## Protein composition of extracellular vesicles released by Mycoplasmopsis bovis PG45

Mycoplasmopsis bovis is a wall-less cattle pathogen whose only envelope is its cell membrane, so any vesicles it sheds are bounded by that membrane. Vesicles were recovered from the cell-free supernatant of late-exponential cultures by removing the bacteria, filtering through pores down to 0.1 µm and pelleting by ultracentrifugation. Vsp proteins are phase-variable surface lipoproteins that help the bacterium adhere to host cells and evade host immunity.

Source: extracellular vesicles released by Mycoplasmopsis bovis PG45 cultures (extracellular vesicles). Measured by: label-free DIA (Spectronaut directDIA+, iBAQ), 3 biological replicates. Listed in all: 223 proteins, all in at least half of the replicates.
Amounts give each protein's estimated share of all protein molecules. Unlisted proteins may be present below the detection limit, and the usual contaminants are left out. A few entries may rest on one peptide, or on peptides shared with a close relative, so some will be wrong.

gene_or_accession	protein_name	share (%)	found_in
312950430	membrane lipoprotein P81	7.2	3/3
312950830	variable surface lipoprotein, VspL	5.6	3/3
312950815	variable surface lipoprotein, VspA	5.6	3/3
312950100	P48 lipoprotein	4.6	3/3
312950140	pyruvate dehydrogenase E1 component, alpha subunit	3.4	3/3
312950623	pyruvate dehydrogenase (acetyl-transferring) E1 component, beta subunit	3.3	3/3
312950751	translation elongation factor Tu	3.1	3/3
312950832	variable surface lipoprotein, VspE	1.9	3/3
312950798	putative lipoprotein (PARCEL family)	1.7	3/3
312950638	putative lipoprotein, LppB family	1.4	3/3
312950330	putative lipoprotein, nuclease family	1.4	3/3
312950576	ribosomal protein L17	1.4	3/3
312950388	oligosaccharide ABC transporter, ATP-binding protein	1.3	3/3
312950665	alcohol dehydrogenase, zinc-dependent	1.3	3/3
312950686	putative membrane protein	1.3	3/3
312950417	putative lipoprotein	1.2	3/3
312950449	L-lactate dehydrogenase	1.1	3/3
312950614	putative lipoprotein, LppB family	1.1	3/3
312950525	putative lipoprotein, HAD-superfamily hydrolase, subfamily IIIB	1.1	3/3
312950678	antioxidant, AhpC/TSA family	1.1	3/3
312950616	variable surface lipoprotein, VspK	0.92	3/3
312950254	phosphopentomutase	0.87	3/3
312950528	variable surface lipoprotein, VspG	0.86	3/3
312950265	putative lipoprotein	0.83	3/3
312950558	Ser/Thr protein phosphatase family/ 5'-nucleotidase, C-terminal domain protein	0.8	3/3
312950220	ribosomal protein L32	0.77	3/3
312950362	acetate kinase	0.76	3/3
312950190	carbohydrate uptake ABC transporter-2 (CUT2) family, permease protein	0.74	3/3
312950635	ribosomal protein S4	0.74	3/3
312950762	putative lipoprotein	0.74	3/3
312950248	ribosomal protein S9	0.7	3/3
312950654	putative lipoprotein	0.67	3/3
312950488	ATP synthase F1, beta subunit	0.67	3/3
312950120	ribosomal protein L7/L12	0.66	3/3
312950725	oxidoreductase, zinc-binding dehydrogenase family	0.65	3/3
312950552	putative membrane protein	0.63	3/3
312950259	ribosomal protein S18	0.62	3/3
312950785	phosphocarrier, HPr family	0.61	3/3
312950642	putative lipoprotein	0.61	3/3
312950717	ribosomal protein L15	0.61	3/3
312950462	membrane nuclease A	0.59	3/3
312950177	ribosomal protein S13	0.59	3/3
312950709	carbohydrate uptake ABC transporter-2 (CUT2) family, ATP-binding protein	0.58	3/3
312950675	putative membrane protein	0.57	3/3
312950084	phosphate acetyltransferase	0.53	3/3
312950540	putative lipoprotein	0.52	3/3
312950227	putative membrane protein	0.49	3/3
312950223	ribosomal protein L19	0.46	3/3
312950193	ribosomal protein S12	0.46	3/3
312950111	ribosomal protein L6	0.45	3/3
312950123	ribosomal protein, L4/L1 family	0.45	3/3
312950274	putative membrane protein	0.44	3/3
312950547	putative membrane protein	0.43	3/3
312950601	putative ATP synthase F1, alpha subunit	0.42	3/3
312950132	triose-phosphate isomerase	0.42	3/3
312950746	DNA-binding protein HU	0.41	3/3
312950253	putative lipoprotein	0.4	3/3
312950416	putative lipoprotein	0.4	3/3
312950612	purine nucleoside phosphorylase	0.4	3/3
312950269	Xaa-Pro dipeptidase	0.4	3/3
312950679	oligopeptide ABC transporter, ATP-binding protein	0.39	3/3
312950081	pyruvate dehydrogenase complex, E3 component, dihydrolipoamide dehydrogenase	0.38	3/3
312950275	chaperone protein DnaK	0.38	3/3
312950740	ATP-dependent metalloprotease FtsH	0.38	3/3
312950714	putative lipoprotein	0.38	3/3
312950296	ribosomal protein S7	0.38	3/3
312950620	putative membrane protein	0.38	3/3
312950513	conserved hypothetical protein (PARCEL family)	0.36	3/3
312950419	deoxyribose-phosphate aldolase	0.35	3/3
312950164	ribosomal protein L21	0.35	3/3
312950454	ATP synthase F1, beta subunit	0.35	3/3
312950796	conserved hypothetical protein	0.35	3/3
312950146	putative membrane protein	0.34	3/3
312950332	ribosomal protein L13	0.34	3/3
312950711	ribosomal protein L2	0.33	3/3
312950509	ribosomal protein L18	0.33	3/3
312950512	putative calcium-binding protein	0.32	3/3
312950640	putative lipoprotein	0.32	3/3
312950235	ribosomal protein S15	0.31	3/3
312950783	putative membrane protein	0.3	3/3
312950152	translation elongation factor Ts	0.3	3/3
312950291	putative lipoprotein (S41B peptidase family)	0.3	3/3
312950354	translation elongation factor G	0.29	3/3
312950118	ribosomal protein L10	0.29	3/3
312950205	oligopeptide ABC transporter, ATP-binding protein	0.28	3/3
312950256	ribosomal protein S5	0.28	3/3
312950097	putative lipoprotein (ABC transporter, substrate-binding)	0.28	3/3
312950556	biotin-binding domain protein	0.27	3/3
312950728	ribosomal protein S10	0.26	3/3
312950523	ribosomal protein S17	0.26	3/3
312950225	putative membrane protein	0.26	3/3
312950825	potassium transporter, Trk family	0.26	3/3
312950204	DJ-1/PfpI family protein	0.26	3/3
312950571	ribosomal protein L31	0.25	3/3
312950321	putative lipoprotein, LppD family	0.25	3/3
312950414	cell division protein FtsZ	0.25	3/3
312950593	ribosomal protein L14	0.25	3/3
312950093	putative membrane protein	0.25	3/3
312950267	ribosomal protein L5	0.25	3/3
312950129	trigger factor	0.24	3/3
312950126	putative membrane protein	0.24	2/3
312950706	ABC transporter, ATP-binding protein	0.24	3/3
312950786	ATP synthase F1, alpha subunit	0.24	3/3
312950781	conserved hypothetical protein	0.23	2/3
312950485	putative membrane protein	0.22	3/3
312950720	conserved domain protein	0.22	3/3
312950589	putative acyl carrier protein phosphodiesterase	0.22	3/3
312950399	putative membrane protein	0.22	3/3
312950292	NADH dehydrogenase	0.21	3/3
312950194	30S ribosomal protein	0.21	3/3
312950386	phosphoglycerate kinase	0.21	3/3
312950475	D-lactate dehydrogenase	0.21	3/3
312950410	putative membrane protein	0.21	3/3
312950772	cobalt ABC transporter, ATP-binding protein	0.2	3/3
312950788	putative lipoprotein	0.2	3/3
312950588	cobalt ABC transporter, ATP-binding protein	0.2	3/3
312950343	HIT family protein	0.2	3/3
312950234	putative oligopeptide ABC transporter, substrate-binding protein	0.2	3/3
312950240	lipoyltransferase and lipoate-protein ligase	0.19	3/3
312950226	translation initiation factor IF-1	0.19	2/3
312950411	transporter, Mg2+ transporter-E (MgtE) family	0.18	3/3
312950650	fatty acid/phospholipid synthesis protein PlsX	0.18	3/3
312950719	ribosomal protein L11	0.17	3/3
312950191	putative hydrolase	0.17	3/3
312950809	DNA polymerase III, gamma and tau subunit	0.17	3/3
312950539	ribosomal protein L1	0.16	3/3
312950113	putative membrane protein	0.16	3/3
312950283	ribosomal protein S3	0.16	3/3
312950290	ribosomal protein L3	0.15	3/3
312950156	glycerol kinase	0.15	3/3
312950698	D-xylulose 5-phosphate/D-fructose 6-phosphate phosphoketolase	0.15	3/3
312950333	peptidase, A8 (signal peptidase II) family	0.15	3/3
312950207	ribosomal protein L27	0.15	3/3
312950681	transporter, PTS glucose-glucoside (Glc) family	0.15	3/3
312950188	inorganic diphosphatase	0.15	3/3
312950318	PTS system, protein-N(PI)-phosphohistidine-sugar phosphotransferase	0.14	3/3
312950396	ribosomal protein L22	0.14	3/3
312950537	NAD+ synthetase	0.14	3/3
312950380	ribose-phosphate pyrophosphokinase	0.14	3/3
312950792	putative membrane protein	0.13	3/3
312950424	DegV family protein	0.13	3/3
312950459	putative membrane protein	0.13	3/3
312950506	multidrug ABC transporter, ATP-binding protein	0.13	3/3
312950421	prolipoprotein diacylglyceryl transferase	0.13	3/3
312950615	putative 1-acyl-sn-glycerol-3-phosphate acyltransferase	0.13	3/3
312950245	hypothetical protein MBOVPG45_0048	0.12	3/3
312950736	lipoyltransferase and lipoate-protein ligase	0.12	3/3
312950213	putative membrane protein (ICEB-2 encoded)	0.11	3/3
312950345	DegV family protein	0.11	3/3
312950617	ribosomal protein S6	0.11	2/3
312950076	cytidine deaminase	0.11	3/3
312950507	pyruvate kinase	0.1	3/3
312950743	phosphopyruvate hydratase	0.1	3/3
312950218	DHH family protein	0.1	2/3
312950197	putative lipoprotein	0.095	3/3
312950577	putative membrane protein	0.095	3/3
312950631	oligopeptide ABC transporter, ATP-binding protein	0.094	3/3
312950704	putative membrane protein	0.094	2/3
312950331	ribosomal protein L29	0.092	3/3
312950383	histidine--tRNA ligase	0.086	3/3
312950583	DHH family protein	0.085	3/3
312950080	phosphotriesterase family protein	0.085	3/3
312950604	putative membrane protein	0.08	3/3
312950282	variable surface lipoprotein, VspO	0.079	3/3
312950634	peptide methionine sulfoxide reductase msrA/msrB	0.077	3/3
312950729	lipoyltransferase and lipoate-protein ligase	0.073	3/3
312950095	ATP synthase F0, B subunit	0.073	3/3
312950255	glycerol uptake facilitator protein	0.072	3/3
312950130	putative membrane protein	0.071	3/3
312950626	putative lipoprotein	0.069	2/3
312950754	putative phosphatase	0.068	3/3
312950799	putative lipoprotein	0.065	2/3
312950350	ribosomal protein L23	0.061	2/3
312950505	putative membrane protein	0.06	3/3
312950395	oxidoreductase, FAD/FMN-binding protein	0.059	3/3
312950813	oligosaccharide ABC transporter, permease protein	0.058	3/3
312950342	pyrimidine-nucleoside phosphorylase	0.056	3/3
312950098	oligopeptide ABC transporter, permease protein	0.055	3/3
312950413	putative lipoprotein	0.053	3/3
312950498	purine nucleoside phosphorylase	0.05	2/3
312950161	putative membrane protein	0.046	3/3
312950700	conserved domain protein	0.044	2/3
312950701	putative lipoprotein, LppD family	0.044	3/3
312950184	polyamine ABC transporter, ATP-binding protein	0.043	3/3
312950150	putative lipoprotein (ICEB-2 encoded)	0.043	3/3
312950441	putative lipoprotein	0.041	3/3
312950122	single-strand DNA-binding protein	0.04	3/3
312950480	TraE family protein (ICEB-1 encoded)	0.038	3/3
312950387	peptide/opine/nickel uptake ABC transporter (PepT) family, permease protein	0.036	3/3
312950544	putative membrane protein	0.035	3/3
312950346	putative membrane protein	0.035	3/3
312950364	adenylate kinase	0.034	3/3
312950124	conserved hypothetical protein	0.034	2/3
312950360	oligopeptide ABC transporter, permease protein	0.03	3/3
312950165	putative membrane protein	0.03	3/3
312950145	cation transporter, P-type ATPase (P-ATPase) family	0.028	3/3
312950822	methionine adenosyltransferase	0.026	3/3
312950581	putative membrane protein	0.023	3/3
312950564	ribosome-associated GTPase EngA	0.022	2/3
312950199	preprotein translocase, SecA subunit	0.022	3/3
312950484	putative membrane protein	0.022	2/3
312950563	putative lipoprotein	0.021	2/3
312950759	endopeptidase La	0.021	3/3
312950639	DNA polymerase III, beta subunit	0.02	3/3
312950603	glycerol-3-phosphate dehydrogenase	0.018	2/3
312950542	signal recognition particle-docking protein FtsY	0.018	2/3
312950735	ATP synthase F1, epsilon subunit	0.016	2/3
312950753	conserved hypothetical protein	0.016	3/3
312950774	hypoxanthine phosphoribosyltransferase	0.011	2/3
312950398	putative lipoprotein	0.01	3/3
312950212	translation elongation factor P	0.01	3/3
312950312	alanine--tRNA ligase	0.0098	2/3
312950277	L-ascorbate phosphorylating group translocator, permease protein SgaT	0.0091	3/3
312950179	2,3-bisphosphoglycerate-independent phosphoglycerate mutase	0.0079	3/3
312950526	magnesium-importing ATPase	0.0075	2/3
312950169	putative lipoprotein	0.007	3/3
312950782	DNA polymerase III subunit-like protein	0.0061	2/3
312950397	conserved hypothetical protein (ICEB-1 encoded)	0.0053	2/3
312950094	ATP synthase F1, delta subunit	0.0051	2/3
312950262	putative membrane protein (ICEB-1 encoded)	0.0044	2/3
312950202	conserved hypothetical protein	0.0043	3/3
312950834	variable surface lipoprotein, VspM	0.0038	2/3
312950820	hypothetical protein MBOVPG45_0219	0.0023	2/3

Membrane-anchored lipoproteins rank highest, led by P81, VspL, VspA and P48, and other Vsp variants and many uncharacterized putative lipoproteins and membrane proteins are also present. Two nucleases, membrane nuclease A and a putative nuclease-family lipoprotein, are detected, which is consistent with vesicles that can digest DNA. Abundant cytoplasmic proteins such as pyruvate dehydrogenase subunits, elongation factor Tu and ribosomal proteins also appear, so the vesicles carry cytoplasmic content or the preparation includes some cell debris.